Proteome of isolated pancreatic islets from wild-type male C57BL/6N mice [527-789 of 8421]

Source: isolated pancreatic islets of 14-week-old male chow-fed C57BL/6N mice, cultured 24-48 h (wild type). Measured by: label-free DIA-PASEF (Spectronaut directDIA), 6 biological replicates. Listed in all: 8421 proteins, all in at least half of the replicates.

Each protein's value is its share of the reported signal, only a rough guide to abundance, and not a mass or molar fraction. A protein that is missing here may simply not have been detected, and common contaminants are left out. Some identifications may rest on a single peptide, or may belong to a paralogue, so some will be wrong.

527. Rpl23, Large ribosomal subunit protein uL14 [P62830] [0.044%]
528. Pdxk, Pyridoxal kinase [Q8K183] [0.044%]
529. Blmh, Bleomycin hydrolase [Q8R016] [0.044%]
530. Man2b1, Lysosomal alpha-mannosidase [O09159] [0.044%]
531. Sorbs2, Sorbin and SH3 domain-containing protein 2 [Q3UTJ2] [0.043%]
532. Psmd12, 26S proteasome non-ATPase regulatory subunit 12 [Q9D8W5] [0.043%]
533. Psme2, Proteasome activator complex subunit 2 [P97372] [0.043%]
534. Uqcrb, Cytochrome b-c1 complex subunit 7 [Q9D855] [0.043%]
535. Rhoa, Transforming protein RhoA [Q9QUI0] [0.043%]
536. Map1b, Microtubule-associated protein 1B [P14873] [0.043%]
537. Acadvl, Very long-chain specific acyl-CoA dehydrogenase, mitochondrial [P50544] [0.043%]
538. Cttn, Src substrate cortactin [Q60598] [0.043%]
539. Mapk3, Mitogen-activated protein kinase 3 [Q63844] [0.043%]
540. Adh1, Alcohol dehydrogenase 1 [P00329] [0.043%]
541. Ppp2r1a, Serine/threonine-protein phosphatase 2A 65 kDa regulatory subunit A alpha isoform [Q76MZ3] [0.043%]
542. Erh, Enhancer of rudimentary homolog [P84089] [0.043%]
543. Prnp, Major prion protein [P04925] [0.043%]
544. Wfs1, Wolframin [P56695] [0.043%]
545. Nomo1, BOS complex subunit NOMO1 [Q6GQT9] [0.043%]
546. Ak1, Adenylate kinase isoenzyme 1 [Q9R0Y5] [0.042%]
547. Armc10, Armadillo repeat-containing protein 10 [Q9D0L7] [0.042%]
548. Papss2, Bifunctional 3'-phosphoadenosine 5'-phosphosulfate synthase 2 [O88428] [0.042%]
549. Surf4, Surfeit locus protein 4 [Q64310] [0.042%]
550. Ndufs8, NADH dehydrogenase [ubiquinone] iron-sulfur protein 8, mitochondrial [Q8K3J1] [0.042%]
551. Actr3, Actin-related protein 3 [Q99JY9] [0.042%]
552. Abcd3, ATP-binding cassette sub-family D member 3 [P55096] [0.042%]
553. Cisd2, CDGSH iron-sulfur domain-containing protein 2 [Q9CQB5] [0.042%]
554. H2az1/H2az2, Histone H2A.Z [P0C0S6] [0.042%]
555. Actg1, Actin, cytoplasmic 2 [P63260] [0.042%]
556. Triqk, Triple QxxK/R motif-containing protein [B2B9E1] [0.042%]
557. Etfdh, Electron transfer flavoprotein-ubiquinone oxidoreductase, mitochondrial [Q921G7] [0.042%]
558. Cbr1, Carbonyl reductase [NADPH] 1 [P48758] [0.042%]
559. Arcn1, Coatomer subunit delta [Q5XJY5] [0.042%]
560. Ranbp1, Ran-specific GTPase-activating protein [P34022] [0.041%]
561. Fibp, Acidic fibroblast growth factor intracellular-binding protein [Q9JI19] [0.041%]
562. Pcca, Propionyl-CoA carboxylase alpha chain, mitochondrial [Q91ZA3] [0.041%]
563. Got1, Aspartate aminotransferase, cytoplasmic [P05201] [0.041%]
564. Sec23ip, SEC23-interacting protein [Q6NZC7] [0.041%]
565. Rab14, Ras-related protein Rab-14 [Q91V41] [0.041%]
566. Ddx39b, Spliceosome RNA helicase Ddx39b [Q9Z1N5] [0.041%]
567. Gstt1, Glutathione S-transferase theta-1 [Q64471] [0.041%]
568. Acads, Short-chain specific acyl-CoA dehydrogenase, mitochondrial [Q07417] [0.041%]
569. Sub1, Activated RNA polymerase II transcriptional coactivator p15 [P11031] [0.041%]
570. Rpl27, Large ribosomal subunit protein eL27 [P61358] [0.041%]
571. Psmb2, Proteasome subunit beta type-2 [Q9R1P3] [0.041%]
572. Hnrnpl, Heterogeneous nuclear ribonucleoprotein L [Q8R081] [0.04%]
573. Rps27, Small ribosomal subunit protein eS27 [Q6ZWU9] [0.04%]
574. Psmb6, Proteasome subunit beta type-6 [Q60692] [0.04%]
575. Dhx9, ATP-dependent RNA helicase A [O70133] [0.04%]
576. Clpp, ATP-dependent Clp protease proteolytic subunit, mitochondrial [O88696] [0.04%]
577. Aldh9a1, 4-trimethylaminobutyraldehyde dehydrogenase [Q9JLJ2] [0.04%]
578. Pmm2, Phosphomannomutase 2 [Q9Z2M7] [0.04%]
579. Mia3, Transport and Golgi organization protein 1 homolog [Q8BI84] [0.04%]
580. Rpl28, Large ribosomal subunit protein eL28 [P41105] [0.04%]
581. Actr2, Actin-related protein 2 [P61161] [0.04%]
582. Mvp, Major vault protein [Q9EQK5] [0.04%]
583. Sgpl1, Sphingosine-1-phosphate lyase 1 [Q8R0X7] [0.04%]
584. Sucla2, Succinate--CoA ligase [ADP-forming] subunit beta, mitochondrial [Q9Z2I9] [0.04%]
585. Psma7, Proteasome subunit alpha type-7 [Q9Z2U0] [0.039%]
586. Gnai3, Guanine nucleotide-binding protein G(i) subunit alpha-3 [Q9DC51] [0.039%]
587. Cryl1, Lambda-crystallin homolog [Q99KP3] [0.039%]
588. Ndufa13, NADH dehydrogenase [ubiquinone] 1 alpha subcomplex subunit 13 [Q9ERS2] [0.039%]
589. Arg1, Arginase-1 [Q61176] [0.039%]
590. Manf, Mesencephalic astrocyte-derived neurotrophic factor [Q9CXI5] [0.039%]
591. Phgdh, D-3-phosphoglycerate dehydrogenase [Q61753] [0.039%]
592. Ssr1, Translocon-associated protein subunit alpha [Q9CY50] [0.039%]
593. Alb, Albumin [P07724] [0.039%]
594. Atp6v1e1, V-type proton ATPase subunit E 1 [P50518] [0.039%]
595. Matr3, Matrin-3 [Q8K310] [0.039%]
596. Actr1b, Beta-centractin [Q8R5C5] [0.039%]
597. Ndufa2, NADH dehydrogenase [ubiquinone] 1 alpha subcomplex subunit 2 [Q9CQ75] [0.039%]
598. Anp32a, Acidic leucine-rich nuclear phosphoprotein 32 family member A [O35381] [0.039%]
599. Rap1b, Ras-related protein Rap-1b [Q99JI6] [0.039%]
600. Ndufb8, NADH dehydrogenase [ubiquinone] 1 beta subcomplex subunit 8, mitochondrial [Q9D6J5] [0.039%]
601. Clic1, Chloride intracellular channel protein 1 [Q9Z1Q5] [0.039%]
602. Plpbp, Pyridoxal phosphate homeostasis protein [Q9Z2Y8] [0.039%]
603. Ilf3, Interleukin enhancer-binding factor 3 [Q9Z1X4] [0.039%]
604. Hnrnph1, Heterogeneous nuclear ribonucleoprotein H [O35737] [0.039%]
605. Hnrnpul2, Heterogeneous nuclear ribonucleoprotein U-like protein 2 [Q00PI9] [0.039%]
606. Acad10, Acyl-CoA dehydrogenase family member 10 [Q8K370] [0.039%]
607. Ruvbl2, RuvB-like 2 [Q9WTM5] [0.039%]
608. Hnrnpm, Heterogeneous nuclear ribonucleoprotein M [Q9D0E1] [0.038%]
609. Ssr3, Translocon-associated protein subunit gamma [Q9DCF9] [0.038%]
610. Dbi, Acyl-CoA-binding protein [P31786] [0.038%]
611. Bphl, Serine hydrolase BPHL [Q8R164] [0.038%]
612. Cltb, Clathrin light chain B [Q6IRU5] [0.038%]
613. Decr1, 2,4-dienoyl-CoA reductase [(3E)-enoyl-CoA-producing], mitochondrial [Q9CQ62] [0.038%]
614. Actn1, Alpha-actinin-1 [Q7TPR4] [0.038%]
615. Psmd4, 26S proteasome non-ATPase regulatory subunit 4 [O35226] [0.038%]
616. Adk, Adenosine kinase [P55264] [0.038%]
617. Srprb, Signal recognition particle receptor subunit beta [P47758] [0.038%]
618. Rps11, Small ribosomal subunit protein uS17 [P62281] [0.038%]
619. Atp6v1f, V-type proton ATPase subunit F [Q9D1K2] [0.038%]
620. Hm13, Signal peptide peptidase [Q9D8V0] [0.038%]
621. Vat1l, Synaptic vesicle membrane protein VAT-1 homolog-like [Q80TB8] [0.038%]
622. Eif4g1, Eukaryotic translation initiation factor 4 gamma 1 [Q6NZJ6] [0.038%]
623. Gmppb, Mannose-1-phosphate guanylyltransferase catalytic subunit beta [Q8BTZ7] [0.038%]
624. Thbs1, Thrombospondin-1 [P35441] [0.038%]
625. Pura, Transcriptional activator protein Pur-alpha [P42669] [0.037%]
626. Dnaja2, DnaJ homolog subfamily A member 2 [Q9QYJ0] [0.037%]
627. Ctnna1, Catenin alpha-1 [P26231] [0.037%]
628. Banf1, Barrier-to-autointegration factor [O54962] [0.037%]
629. Api5, Apoptosis inhibitor 5 [O35841] [0.037%]
630. Ddx17, Probable ATP-dependent RNA helicase DDX17 [Q501J6] [0.037%]
631. Skp1, S-phase kinase-associated protein 1 [Q9WTX5] [0.037%]
632. Uqcrfs1, Cytochrome b-c1 complex subunit Rieske, mitochondrial [Q9CR68] [0.037%]
633. Amy2a5, Pancreatic alpha-amylase 2a5 [P00688] [0.037%]
634. C4b, Complement C4-B [P01029] [0.037%]
635. Khsrp, Far upstream element-binding protein 2 [Q3U0V1] [0.037%]
636. Rbm8a, RNA-binding protein 8A [Q9CWZ3] [0.037%]
637. Cap1, Adenylyl cyclase-associated protein 1 [P40124] [0.037%]
638. As3mt, Arsenite methyltransferase [Q91WU5] [0.037%]
639. Macroh2a2, Core histone macro-H2A.2 [Q8CCK0] [0.037%]
640. Eif4a1, Eukaryotic initiation factor 4A-I [P60843] [0.037%]
641. Tm9sf3, Transmembrane 9 superfamily member 3 [Q9ET30] [0.036%]
642. Ndufs6, NADH dehydrogenase [ubiquinone] iron-sulfur protein 6, mitochondrial [P52503] [0.036%]
643. Gdap1, Ganglioside-induced differentiation-associated protein 1 [O88741] [0.036%]
644. Ybx1, Y-box-binding protein 1 [P62960] [0.036%]
645. Selenot, Thioredoxin reductase-like selenoprotein T [P62342] [0.036%]
646. Capza2, F-actin-capping protein subunit alpha-2 [P47754] [0.036%]
647. Mia2, Melanoma inhibitory activity protein 2 [Q91ZV0] [0.036%]
648. Atox1, Copper transport protein ATOX1 [O08997] [0.036%]
649. Hdgfl3, Hepatoma-derived growth factor-related protein 3 [Q9JMG7] [0.036%]
650. Tra2b, Transformer-2 protein homolog beta [P62996] [0.036%]
651. Tpm3, Tropomyosin alpha-3 chain [P21107] [0.036%]
652. Zc3h15, Zinc finger CCCH domain-containing protein 15 [Q3TIV5] [0.036%]
653. Rab3d, Ras-related protein Rab-3D [P35276] [0.036%]
654. Mccc2, Methylcrotonoyl-CoA carboxylase beta chain, mitochondrial [Q3ULD5] [0.036%]
655. Ptbp1, Polypyrimidine tract-binding protein 1 [P17225] [0.036%]
656. Bcap31, B-cell receptor-associated protein 31 [Q61335] [0.036%]
657. Ppard, Peroxisome proliferator-activated receptor delta [P35396] [0.036%]
658. Tars1, Threonine--tRNA ligase 1, cytoplasmic [Q9D0R2] [0.036%]
659. Dync1li1, Cytoplasmic dynein 1 light intermediate chain 1 [Q8R1Q8] [0.035%]
660. Phpt1, 14 kDa phosphohistidine phosphatase [Q9DAK9] [0.035%]
661. Tollip, Toll-interacting protein [Q9QZ06] [0.035%]
662. H2bc26/H2bu2, Histone H2B type 3-B [Q8CGP0] [0.035%]
663. Rdx, Radixin [P26043] [0.035%]
664. Naxe, NAD(P)H-hydrate epimerase [Q8K4Z3] [0.035%]
665. Ctsb, Cathepsin B [P10605] [0.035%]
666. Dpp7, Dipeptidyl peptidase 2 [Q9ET22] [0.035%]
667. Eif3g, Eukaryotic translation initiation factor 3 subunit G [Q9Z1D1] [0.035%]
668. Ptprn, Receptor-type tyrosine-protein phosphatase-like N [Q60673] [0.035%]
669. Spr, Sepiapterin reductase [Q64105] [0.035%]
670. Lamtor1, Ragulator complex protein LAMTOR1 [Q9CQ22] [0.035%]
671. Acot13, Acyl-coenzyme A thioesterase 13 [Q9CQR4] [0.035%]
672. Psap, Prosaposin [Q61207] [0.035%]
673. Npm1, Nucleophosmin [Q61937] [0.035%]
674. Prrc1, Protein PRRC1 [Q3UPH1] [0.035%]
675. Hnrnpf, Heterogeneous nuclear ribonucleoprotein F [Q9Z2X1] [0.035%]
676. Sptan1, Spectrin alpha chain, non-erythrocytic 1 [P16546] [0.035%]
677. Selenom, Selenoprotein M [Q8VHC3] [0.035%]
678. Tmem65, Transmembrane protein 65 [Q4VAE3] [0.034%]
679. Otub1, Ubiquitin thioesterase OTUB1 [Q7TQI3] [0.034%]
680. Ap2b1, AP-2 complex subunit beta [Q9DBG3] [0.034%]
681. Cdc42, Cell division control protein 42 homolog [P60766] [0.034%]
682. Hibadh, 3-hydroxyisobutyrate dehydrogenase, mitochondrial [Q99L13] [0.034%]
683. Cndp2, Cytosolic non-specific dipeptidase [Q9D1A2] [0.034%]
684. Hbb-y, Hemoglobin subunit epsilon-Y2 [P02104] [0.034%]
685. Kif5b, Kinesin-1 heavy chain [Q61768] [0.034%]
686. Zmpste24, CAAX prenyl protease 1 homolog [Q80W54] [0.034%]
687. Sri, Sorcin [Q6P069] [0.034%]
688. Hsd17b10, 3-hydroxyacyl-CoA dehydrogenase type-2 [O08756] [0.033%]
689. Psmd11, 26S proteasome non-ATPase regulatory subunit 11 [Q8BG32] [0.033%]
690. Atp8a1, Phospholipid-transporting ATPase IA [P70704] [0.033%]
691. Letm1, Mitochondrial proton/calcium exchanger protein [Q9Z2I0] [0.033%]
692. Ckap4, Cytoskeleton-associated protein 4 [Q8BMK4] [0.033%]
693. Sdr39u1, Epimerase family protein SDR39U1 [Q5M8N4] [0.033%]
694. Eif4b, Eukaryotic translation initiation factor 4B [Q8BGD9] [0.033%]
695. Tcp1, T-complex protein 1 subunit alpha [P11983] [0.033%]
696. Nudc, Nuclear migration protein nudC [O35685] [0.033%]
697. Phb2, Prohibitin-2 [O35129] [0.033%]
698. Cdk5rap3, CDK5 regulatory subunit-associated protein 3 [Q99LM2] [0.033%]
699. Sacm1l, Phosphatidylinositol-3-phosphatase SAC1 [Q9EP69] [0.033%]
700. Tpt1, Translationally-controlled tumor protein [P63028] [0.033%]
701. Dars1, Aspartate--tRNA ligase, cytoplasmic [Q922B2] [0.033%]
702. Nutf2, Nuclear transport factor 2 [P61971] [0.033%]
703. Cacybp, Calcyclin-binding protein [Q9CXW3] [0.033%]
704. Dhrs7, Dehydrogenase/reductase SDR family member 7 [Q9CXR1] [0.033%]
705. Mtdh, Protein LYRIC [Q80WJ7] [0.033%]
706. Ilf2, Interleukin enhancer-binding factor 2 [Q9CXY6] [0.032%]
707. Rnpep, Aminopeptidase B [Q8VCT3] [0.032%]
708. Stoml2, Stomatin-like protein 2, mitochondrial [Q99JB2] [0.032%]
709. Clint1, Clathrin interactor 1 [Q99KN9] [0.032%]
710. Septin9, Septin-9 [Q80UG5] [0.032%]
711. Gpx1, Glutathione peroxidase 1 [P11352] [0.032%]
712. Ubqln1, Ubiquilin-1 [Q8R317] [0.032%]
713. Slc17a9, Voltage-gated purine nucleotide uniporter SLC17A9 [Q8VCL5] [0.032%]
714. Ppt1, Palmitoyl-protein thioesterase 1 [O88531] [0.032%]
715. Eif3d, Eukaryotic translation initiation factor 3 subunit D [O70194] [0.032%]
716. Lonp1, Lon protease homolog, mitochondrial [Q8CGK3] [0.032%]
717. Srsf2, Serine/arginine-rich splicing factor 2 [Q62093] [0.032%]
718. Ruvbl1, RuvB-like 1 [P60122] [0.032%]
719. Hnrnpa0, Heterogeneous nuclear ribonucleoprotein A0 [Q9CX86] [0.032%]
720. Stard10, START domain-containing protein 10 [Q9JMD3] [0.032%]
721. Cyb5a, Cytochrome b5 [P56395] [0.032%]
722. Gnaq, Guanine nucleotide-binding protein G(q) subunit alpha [P21279] [0.032%]
723. Acyp1, Acylphosphatase-1 [P56376] [0.032%]
724. Ndufb7, NADH dehydrogenase [ubiquinone] 1 beta subcomplex subunit 7 [Q9CR61] [0.032%]
725. Aars1, Alanine--tRNA ligase, cytoplasmic [Q8BGQ7] [0.032%]
726. Eif3e, Eukaryotic translation initiation factor 3 subunit E [P60229] [0.032%]
727. Anxa11, Annexin A11 [P97384] [0.032%]
728. Pzp, Pregnancy zone protein [Q61838] [0.032%]
729. Dpm1, Dolichol-phosphate mannosyltransferase subunit 1 [O70152] [0.032%]
730. Gigyf2, GRB10-interacting GYF protein 2 [Q6Y7W8] [0.032%]
731. Hmox2, Heme oxygenase 2 [O70252] [0.031%]
732. Pigs, GPI-anchor transamidase component PIGS [Q6PD26] [0.031%]
733. Capzb, F-actin-capping protein subunit beta [P47757] [0.031%]
734. Btf3l4, Transcription factor BTF3 homolog 4 [Q9CQH7] [0.031%]
735. Ppm1b, Protein phosphatase 1B [P36993] [0.031%]
736. Eno2, Gamma-enolase [P17183] [0.031%]
737. Glg1, Golgi apparatus protein 1 [Q61543] [0.031%]
738. Atp5if1, ATPase inhibitor, mitochondrial [O35143] [0.031%]
739. Rps24, Small ribosomal subunit protein eS24 [P62849] [0.031%]
740. Uqcrc1, Cytochrome b-c1 complex subunit 1, mitochondrial [Q9CZ13] [0.031%]
741. Elavl1, ELAV-like protein 1 [P70372] [0.031%]
742. Ostc, Oligosaccharyltransferase complex subunit OSTC [Q78XF5] [0.031%]
743. Sec11c, Signal peptidase complex catalytic subunit SEC11C [Q9D8V7] [0.031%]
744. Dpm3, Dolichol-phosphate mannosyltransferase subunit 3 [Q9D1Q4] [0.031%]
745. Slc39a7, Zinc transporter SLC39A7 [Q31125] [0.031%]
746. Nipsnap2, Protein NipSnap homolog 2 [O55126] [0.031%]
747. Eci1, Enoyl-CoA delta isomerase 1, mitochondrial [P42125] [0.031%]
748. Blvra, Biliverdin reductase A [Q9CY64] [0.031%]
749. Ahsg, Alpha-2-HS-glycoprotein [P29699] [0.031%]
750. Eif3l, Eukaryotic translation initiation factor 3 subunit L [Q8QZY1] [0.031%]
751. Hdgf, Hepatoma-derived growth factor [P51859] [0.031%]
752. Gmds, GDP-mannose 4,6 dehydratase [Q8K0C9] [0.031%]
753. Apeh, Acylamino-acid-releasing enzyme [Q8R146] [0.031%]
754. Dnaja3, DnaJ homolog subfamily A member 3, mitochondrial [Q99M87] [0.031%]
755. Alcam, CD166 antigen [Q61490] [0.031%]
756. Get3, ATPase GET3 [O54984] [0.031%]
757. Spock2, Testican-2 [Q9ER58] [0.031%]
758. Rph3al, Rab effector Noc2 [Q768S4] [0.031%]
759. Ak3, GTP:AMP phosphotransferase AK3, mitochondrial [Q9WTP7] [0.031%]
760. Manba, Beta-mannosidase [Q8K2I4] [0.031%]
761. Psmc6, 26S proteasome regulatory subunit 10B [P62334] [0.031%]
762. Psmc5, 26S proteasome regulatory subunit 8 [P62196] [0.03%]
763. Tardbp, TAR DNA-binding protein 43 [Q921F2] [0.03%]
764. Nop56, Nucleolar protein 56 [Q9D6Z1] [0.03%]
765. Idh1, Isocitrate dehydrogenase [NADP] cytoplasmic [O88844] [0.03%]
766. Impdh1, Inosine-5'-monophosphate dehydrogenase 1 [P50096] [0.03%]
767. Eif2s1, Eukaryotic translation initiation factor 2 subunit 1 [Q6ZWX6] [0.03%]
768. Nap1l4, Nucleosome assembly protein 1-like 4 [Q78ZA7] [0.03%]
769. Wdr1, WD repeat-containing protein 1 [O88342] [0.03%]
770. Echs1, Enoyl-CoA hydratase, mitochondrial [Q8BH95] [0.03%]
771. Ndufs5, NADH dehydrogenase [ubiquinone] iron-sulfur protein 5 [Q99LY9] [0.03%]
772. Psmb3, Proteasome subunit beta type-3 [Q9R1P1] [0.03%]
773. Mccc1, Methylcrotonoyl-CoA carboxylase subunit alpha, mitochondrial [Q99MR8] [0.03%]
774. Sdf2l1, Stromal cell-derived factor 2-like protein 1 [Q9ESP1] [0.03%]
775. Atp5pf, ATP synthase peripheral stalk subunit F6, mitochondrial [P97450] [0.03%]
776. Prxl2a, Peroxiredoxin-like 2A [Q9CYH2] [0.03%]
777. Vwa8, von Willebrand factor A domain-containing protein 8 [Q8CC88] [0.03%]
778. Farsb, Phenylalanine--tRNA ligase beta subunit [Q9WUA2] [0.03%]
779. Ctsd, Cathepsin D [P18242] [0.03%]
780. Fasn, Fatty acid synthase [P19096] [0.03%]
781. Psma3, Proteasome subunit alpha type-3 [O70435] [0.03%]
782. Mecp2, Methyl-CpG-binding protein 2 [Q9Z2D6] [0.03%]
783. Tmtc3, Protein O-mannosyl-transferase TMTC3 [Q8BRH0] [0.03%]
784. Vwa5b2, von Willebrand factor A domain-containing protein 5B2 [Q3UR50] [0.03%]
785. Ece1, Endothelin-converting enzyme 1 [Q4PZA2] [0.03%]
786. Glul, Glutamine synthetase [P15105] [0.03%]
787. Fdps, Farnesyl pyrophosphate synthase [Q920E5] [0.029%]
788. Atp2b1, Plasma membrane calcium-transporting ATPase 1 [G5E829] [0.029%]
789. Rprd1b, Regulation of nuclear pre-mRNA domain-containing protein 1B [Q9CSU0] [0.029%]